## Serum organic acids, fatty acids and bile acids in multiparous Simmental cows one week into a high-grain diet versus the moderate-grain phase

Early-lactation multiparous Simmental cows were fed a moderate-grain ration with about 40% concentrate, then switched to a high-grain ration with about 60% concentrate. The high-grain ration raises the risk of subacute rumen acidosis and gut dysbiosis. Day 14 serum was taken at the end of the moderate-grain phase, and day 21 serum at the end of the first week on high grain. Neither set of cows received a feed additive.

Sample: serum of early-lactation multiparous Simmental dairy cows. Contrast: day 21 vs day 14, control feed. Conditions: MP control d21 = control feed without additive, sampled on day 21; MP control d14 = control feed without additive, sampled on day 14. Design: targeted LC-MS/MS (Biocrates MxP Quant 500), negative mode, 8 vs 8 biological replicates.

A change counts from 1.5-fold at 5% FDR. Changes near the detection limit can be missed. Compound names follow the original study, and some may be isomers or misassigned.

Of 33 compounds compared, 1 was higher and none lower in “MP control d21” than in “MP control d14”.

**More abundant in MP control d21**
molecule	fold_change
Cholic acid	5-fold

Cholic acid is a primary bile acid made in the liver, and it rises sharply in the first week on high grain. This fits an altered enterohepatic circulation and bacterial bile acid metabolism under grain-rich feeding. The comparison spans both a diet change and one more week of lactation, so the two cannot be separated.